== Transcription intermediary factor 1-beta (Trim28), Mus musculus (entries 1 to 276 of 552) ==

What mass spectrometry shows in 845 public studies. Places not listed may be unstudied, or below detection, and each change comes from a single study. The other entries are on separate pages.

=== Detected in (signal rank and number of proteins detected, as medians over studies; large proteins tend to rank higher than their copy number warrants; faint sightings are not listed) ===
- embryo head; #32 of 7400 (1 study)
- gastruloids; #28 of 5000 (1 study)
- embryonic stem cells; #30 of 4900 (26 studies, middle half 23 to 60)
- round spermatids; #38 of 6100 (2 studies, 34 to 42)
- retinal progenitor cells; #35 of 4700 (1 study)
- pluripotent stem cells; #50 of 7000 (1 study)
- preMegE bone marrow progenitors; #46 of 4200 (1 study)
- KP-1 cells; #50 of 3600 (1 study)
- blood progenitor cells; #82 of 8300 (1 study)
- preCFU-E bone marrow progenitors; #72 of 4400 (1 study)
- CGR8 cells; #87 of 6000 (1 study)
- spermatogonia; #90 of 5900 (2 studies, 80 to 100)
- embryonic cerebral cortex; #99 of 6200 (2 studies, 90 to 110)
- posterior presomitic mesoderm; #110 of 7400 (1 study)
- lung adenocarcinoma cells; #97 of 5500 (1 study)
- blastocyst; #86 of 4200 (5 studies, 27 to 190)
- anterior presomitic mesoderm; #120 of 7500 (1 study)
- inhibitory forebrain neurons; #83 of 3800 (1 study)
- somites; #120 of 7500 (1 study)
- head; #110 of 5800 (1 study)
- ovary; #120 of 6900 (2 studies, 49 to 190)
- activated splenocytes; #100 of 5000 (1 study)
- neocortex; #100 of 5100 (1 study)
- hematopoietic stem cells; #57 of 1500 (3 studies, 50 to 180)
- KPK cells; #91 of 3700 (1 study)
- testis; #110 of 5200 (9 studies, middle half 68 to 160)
- spinal cord stem cell cultures; #110 of 4900 (1 study)
- fetal liver HSPCs; #95 of 3800 (1 study)
- induced regulatory T cells; #96 of 3800 (1 study)
- Hoxb8-FL cells; #86 of 2600 (1 study)
- spermatocytes; #140 of 7000 (1 study)
- kidney medullary cells; #110 of 4200 (1 study)
- bone marrow pro/pre-B cells; #120 of 4200 (1 study)
- activated CD4+ T cells; #120 of 4600 (2 studies, 100 to 140)
- spleen B cells; #150 of 5900 (2 studies, 110 to 180)
- B16-F10 cells; #170 of 7400 (1 study)
- T cells; #140 of 5100 (4 studies, 45 to 340)
- AML cells; #150 of 5600 (1 study)
- fibroblasts; #160 of 6400 (2 studies, 130 to 190)
- cortical neurons (Mus musculus with West Nile virus); #140 of 4800 (1 study)
- activated B cells; #180 of 7800 (2 studies, 150 to 210)
- J774A.1 cells (Mus musculus with Mycobacterium smegmatis); #43 of 430 (1 study)
- LSK hematopoietic stem and progenitor cells; #81 of 1500 (1 study)
- neural stem cells; #120 of 3600 (4 studies, 59 to 230)
- forebrain excitatory neurons; #150 of 4700 (1 study)
- pancreatic epithelial cells; #160 of 5400 (1 study)
- CD4+ T cells; #170 of 6100 (9 studies, middle half 130 to 260)
- B cells; #170 of 6000 (3 studies, 74 to 180)
- pre-B cells; #120 of 3000 (2 studies, 110 to 130)
- tail tendon; #110 of 2300 (1 study)
- spleen T cells; #130 of 3300 (1 study)
- naive CD8+ T cells; #160 of 4700 (2 studies, 150 to 160)
- neuroblastoma tumor; #210 of 8200 (2 studies, 160 to 270)
- skin fibroblasts; #170 of 5400 (1 study)
- ML-1 cells; #190 of 7000 (1 study)
- cortical neurons; #170 of 4900 (9 studies, middle half 130 to 490)
- NSC-34 cells; #200 of 6300 (1 study)
- naive CD4+ T cells; #150 of 3500 (4 studies, 130 to 230)
- muscle stem cells; #200 of 5900 (2 studies, 150 to 250)
- J774A.1 cells; #150 of 3200 (2 studies, 100 to 200)
- cortical projection neurons; #100 of 1400 (1 study)
- hematopoietic progenitor cells; #220 of 6600 (1 study)
- spinal cord neural stem cells; #200 of 5400 (1 study)
- thymus; #250 of 7800 (3 studies, 95 to 390)
- intestinal crypts; #180 of 3800 (2 studies, 170 to 180)
- Ba/F3 cells; #200 of 4900 (3 studies, 190 to 220)
- Neuro-2a cells; #210 of 5200 (4 studies, 120 to 590)
- LLC cells; #220 of 5500 (1 study)
- lineage-negative bone marrow cells; #190 of 4000 (1 study)
- alveolar type 2 cells; #180 of 3700 (1 study)
- BMA3.1A7 cells; #230 of 5500 (1 study)
- mIMCD-3 cells; #220 of 5100 (2 studies, 190 to 250)
- hepatoma cells; #290 of 8600 (1 study)
- colon epithelium (Mus musculus with Citrobacter rodentium); #250 of 6300 (1 study)
- calvarial osteoblasts; #220 of 4800 (1 study)
- mast cells; #260 of 6600 (1 study)
- liver sinusoidal endothelial cells; #260 of 6500 (1 study)
- Hoxb8 progenitor cells; #220 of 4800 (1 study)
- Th17 cells; #220 of 4600 (2 studies, 170 to 270)
- intestinal organoids; #220 of 4600 (3 studies, 190 to 240)
- CD8+ T cells; #270 of 6500 (15 studies, middle half 180 to 300)
- lung tumor; #240 of 5000 (2 studies, 110 to 370)
- NCU10K cells; #200 of 3600 (1 study)
- cytotoxic T cells; #280 of 6600 (5 studies, 240 to 380)
- lymph node T cells; #290 of 7000 (1 study)
- iKras PDAC cells; #250 of 5100 (1 study)
- blood basophils; #220 of 3700 (1 study)
- Th2 cells; #310 of 7200 (2 studies, 130 to 480)
- bEnd.3 cells; #270 of 5300 (2 studies, 250 to 280)
- neural progenitor cells; #180 of 2400 (3 studies, 59 to 180)
- splenic CD4+ T cells; #150 of 1700 (1 study)
- bone marrow inflammatory monocytes; #310 of 6700 (1 study)
- large intestine; #320 of 7300 (1 study)
- cortical astrocytes; #240 of 3900 (2 studies, 87 to 390)
- primary myoblasts; #280 of 5000 (2 studies, 140 to 410)
- neural retina; #310 of 6200 (2 studies, 240 to 380)
- lung tumor-derived cells; #170 of 1800 (1 study)
- leukemia stem cells; #310 of 6100 (2 studies, 250 to 370)
- γδT17 cells; #320 of 6100 (1 study)
- bone marrow monocytes; #260 of 4100 (1 study)
- muscle satellite cells; #210 of 2700 (1 study)
- AML12 cells; #260 of 4100 (3 studies, 74 to 300)
- IMG microglial cells; #370 of 7700 (2 studies, 300 to 430)
- MH22a cells; #330 of 6300 (1 study)
- hepatocellular carcinoma tumor; #140 of 1100 (1 study)
- LM3 cells; #320 of 5800 (1 study)
- lens; #240 of 3100 (2 studies, 240 to 250)
- Y1 cells; #260 of 3400 (1 study)
- morula; #220 of 2400 (4 studies, 180 to 280)
- CT26 cells; #210 of 2100 (1 study)
- pancreatic cancer cells; #380 of 7100 (1 study)
- B16 cells; #340 of 5600 (1 study)
- CLU177 cells; #300 of 4100 (1 study)
- reprogrammed hepatocytes; #280 of 3800 (1 study)
- cardiac outflow tract; #370 of 6200 (1 study)
- T-cell blasts; #300 of 4100 (1 study)
- spleen; #380 of 6100 (13 studies, middle half 250 to 420)
- embryo; #360 of 5400 (2 studies, 100 to 620)
- immortalized bone marrow-derived macrophages; #330 of 4400 (5 studies, 120 to 620)
- cortical thymic epithelial cells; #270 of 2900 (1 study)
- RAW264.7 cells; #300 of 3800 (6 studies, 150 to 630)
- primary neurons; #480 of 9200 (1 study)
- MutuDC cells; #400 of 6400 (1 study)
- N9 microglia; #400 of 6300 (1 study)
- NIH-3T3 cells; #330 of 4300 (9 studies, middle half 230 to 410)
- cortical GFP-negative cells; #320 of 3900 (2 studies, 130 to 520)
- small cell lung cancer cells; #390 of 5700 (1 study)
- microglia; #390 of 5600 (10 studies, middle half 240 to 560)
- C2C12 cells; #410 of 6100 (2 studies, 400 to 420)
- natural killer cells; #350 of 4600 (2 studies, 200 to 510)
- dentate gyrus granule cell layer; #320 of 3700 (1 study)
- intestinal crypt (Paneth cell-enriched); #170 of 1000 (1 study)
- BV-2 cells; #420 of 6000 (5 studies, 200 to 830)
- liver endothelial cells; #350 of 4100 (1 study)
- embryonic fibroblasts; #390 of 4800 (26 studies, middle half 260 to 500)
- pulmonary artery smooth muscle cells; #260 of 2200 (1 study)
- MPC3 cells; #280 of 2500 (1 study)
- marginal zone B cells; #400 of 4900 (1 study)
- tenocytes; #450 of 6200 (1 study)
- EpH4 cells; #240 of 1800 (1 study)
- splenic marginal zone B cells; #400 of 4900 (1 study)
- immortalized macrophages; #340 of 3400 (2 studies, 330 to 350)
- back skin; #350 of 3600 (1 study)
- cardiac endothelial cells; #270 of 2100 (1 study)
- retina; #330 of 3000 (16 studies, middle half 210 to 400)
- colon crypt stem cells; #240 of 1600 (1 study)
- glomeruli; #600 of 9700 (1 study)
- stomach; #540 of 7700 (3 studies, 480 to 1400)
- astrocytes; #510 of 6800 (2 studies, 490 to 530)
- pancreatic cancer organoids; #450 of 5100 (1 study)
- cortical cultures; #320 of 2700 (2 studies, 85 to 560)
- forearm bone; #500 of 6400 (1 study)
- TtT/GF cells; #280 of 2000 (1 study)
- cone photoreceptors; #210 of 1100 (1 study)
- bone marrow stromal cells; #180 of 800 (1 study)
- Hepa 1-6 cells; #500 of 6100 (2 studies, 490 to 510)
- intestine; #570 of 7600 (3 studies, 420 to 880)
- late 2-cell embryo; #480 of 5200 (2 studies, 450 to 500)
- glomerular endothelial cells; #420 of 4000 (1 study)
- pancreatic islets; #510 of 5700 (6 studies, 360 to 1000)
- activated T cells; #320 of 2300 (1 study)
- paw skin; #570 of 6900 (2 studies, 520 to 620)
- thalamus; #640 of 8800 (1 study)
- pelvis; #540 of 6100 (1 study)
- granulosa cells; #390 of 3200 (1 study)
- late 1-cell embryo; #500 of 5200 (2 studies, 450 to 560)
- proximal colon; #550 of 5900 (1 study)
- macrophages; #530 of 5500 (2 studies, 350 to 710)
- bone marrow-derived macrophages (Mus musculus with Mycobacterium avium); #330 of 2100 (1 study)
- Pfa1 cells; #460 of 4100 (1 study)
- mammary tumor cells; #390 of 2800 (2 studies, 230 to 540)
- distal colon; #570 of 6000 (1 study)
- sublingual gland; #460 of 3900 (1 study)
- cortical cultures (Mus musculus with Human alphaherpesvirus 1); #480 of 4100 (1 study)
- bone marrow neutrophils; #460 of 3700 (4 studies, 290 to 500)
- osteoclasts; #440 of 3400 (1 study)
- forepaw; #450 of 3500 (1 study)
- femur; #470 of 3700 (2 studies, 430 to 500)
- colon epithelial cells; #520 of 4700 (5 studies, 400 to 720)
- colon tuft cells; #220 of 830 (1 study)
- 8-cell embryo; #340 of 1900 (4 studies, 300 to 360)
- olfactory bulb; #470 of 3600 (3 studies, 440 to 640)
- dorsal root ganglion macrophages; #340 of 1900 (1 study)
- rod photoreceptors; #260 of 1100 (1 study)
- cultured microglia; #660 of 7000 (1 study)
- bone marrow; #530 of 4400 (4 studies, 240 to 750)
- PMJ2-R cells; #150 of 370 (1 study)
- oocytes and preimplantation embryos; #410 of 2600 (1 study)
- preosteoclasts; #600 of 5600 (1 study)
- spinal cord macrophages; #740 of 8400 (1 study)
- MII oocytes; #580 of 5200 (3 studies, 480 to 710)
- podocytes; #600 of 5500 (2 studies, 580 to 620)
- colon absorptive progenitor cells; #330 of 1600 (1 study)
- cecal submucosal edema; #370 of 2100 (1 study)
- gastric epithelial cells; #550 of 4400 (1 study)
- peritoneal mast cells; #570 of 4700 (1 study)
- E0771 cells; #650 of 6000 (1 study)
- lymph node fibroblastic reticular cells; #440 of 2800 (1 study)
- RIL-175 cells; #370 of 1900 (1 study)
- lung neutrophils; #540 of 4000 (2 studies, 360 to 720)
- peritoneal exudate cells; #590 of 4700 (1 study)
- Hoxb8-derived neutrophils; #530 of 3900 (1 study)
- MEF cells; #610 of 5100 (1 study)
- dentate gyrus; #530 of 3800 (2 studies)
- hippocampal neurons; #730 of 7300 (2 studies, 510 to 960)
- cochlea; #310 of 1300 (1 study)
- bone marrow-derived macrophages; #520 of 3600 (13 studies, middle half 360 to 530)
- intestinal villus; #280 of 1000 (1 study)
- small intestine; #680 of 6000 (2 studies, 560 to 810)
- 3T3-L1 adipocytes; #480 of 3000 (1 study)
- skin; #460 of 2600 (4 studies, 400 to 740)
- blood myeloid cells; #700 of 6000 (1 study)
- gonadal adipose tissue; #730 of 6400 (1 study)
- colon secretory progenitor cells; #310 of 1100 (1 study)
- intestinal epithelial cells; #780 of 7300 (1 study)
- colon enterocytes; #360 of 1500 (1 study)
- calvaria; #630 of 4600 (1 study)
- MIN6 cells; #710 of 5600 (2 studies, 180 to 1200)
- adipose tissue; #760 of 6500 (1 study)
- mesangial cells; #560 of 3500 (1 study)
- mini-oocytes; #740 of 6000 (1 study)
- pancreas; #800 of 7000 (3 studies, 400 to 1200)
- cerebellum; #580 of 3500 (12 studies, middle half 380 to 770)
- hippocampal CA pyramidal cell layer; #610 of 3800 (1 study)
- trachea; #360 of 1300 (1 study)
- cecum; #660 of 4200 (1 study)
- jejunum; #690 of 4500 (4 studies, 590 to 2000)
- glomerulus; #670 of 4200 (5 studies, 500 to 800)
- brain endothelial cells; #580 of 3100 (7 studies, 250 to 920)
- alveolar macrophages; #670 of 4000 (1 study)
- 1-cell embryo; #470 of 2000 (2 studies, 420 to 530)
- thoracic aorta; #940 of 7900 (1 study)
- pericytes; #750 of 5000 (1 study)
- RAW264.7 cells (Mus musculus with Streptococcus suis); #570 of 2800 (1 study)
- ileum; #640 of 3600 (2 studies, 530 to 760)
- submandibular gland; #670 of 3900 (1 study)
- 4-cell embryo; #450 of 1700 (4 studies, 330 to 490)
- diaphragm; #850 of 6100 (1 study)
- midbrain; #800 of 5100 (1 study)
- forebrain; #760 of 4700 (2 studies, 460 to 1100)
- hepatocytes; #820 of 5300 (4 studies, 710 to 1000)
- Paneth cells; #760 of 4600 (1 study)
- lung endothelial cells; #340 of 900 (1 study)
- cortico-hippocampal neurons; #700 of 3800 (1 study)
- monocytic MDSCs; #490 of 1900 (1 study)
- sciatic nerve; #850 of 5500 (6 studies, 370 to 1400)
- lung; #820 of 5000 (21 studies, middle half 570 to 1000)
- lung fibroblasts; #970 of 7100 (1 study)
- cerebral cortex; #790 of 4500 (15 studies, middle half 640 to 1000)
- colon; #680 of 3300 (12 studies, middle half 620 to 720)
- type II pneumocytes; #470 of 1600 (1 study)
- 2-cell embryo; #510 of 1800 (2 studies, 470 to 550)
- dorsal root ganglion; #1100 of 7900 (3 studies, 890 to 1100)
- prefrontal cortex; #890 of 5600 (4 studies, 820 to 900)
- intestinal smooth muscle; #370 of 960 (1 study)
- frontal cortex; #880 of 5400 (2 studies, 820 to 930)
- dendritic cells; #280 of 560 (1 study)
- colon (Mus musculus with Citrobacter rodentium); #830 of 4700 (1 study)
- Hoxb8-derived macrophages; #870 of 5100 (2 studies, 850 to 890)
- Paneth cells (Mus musculus with Salmonella enterica); #830 of 4600 (1 study)
- renal proximal tubule cells; #560 of 2000 (1 study)
- Pfa1 embryonic fibroblasts; #540 of 1900 (1 study)
- splenic red pulp macrophages; #990 of 6400 (1 study)
- peritoneal macrophages; #1000 of 6800 (1 study)
- kidney glomerulus; #1200 of 8800 (1 study)
- cancer-associated fibroblasts; #980 of 5500 (1 study)
- cultured hippocampal neurons; #880 of 4400 (1 study)
- gonadal white adipocytes; #1200 of 7600 (1 study)
- abscess interface (Mus musculus with Staphylococcus aureus); #630 of 2200 (1 study)
- brain; #890 of 4400 (45 studies, middle half 640 to 1300)
- peripheral nerve; #730 of 2900 (1 study)
- GT1-7 cells; #830 of 3700 (1 study)
- subcutaneous white adipose tissue; #1100 of 6100 (3 studies, 670 to 1100)
- striatum; #980 of 4900 (10 studies, middle half 820 to 1100)
- C2C12 myotubes; #850 of 3700 (4 studies, 420 to 1300)
- kidney (Mus musculus with Mouse kidney parvovirus); #660 of 2100 (1 study)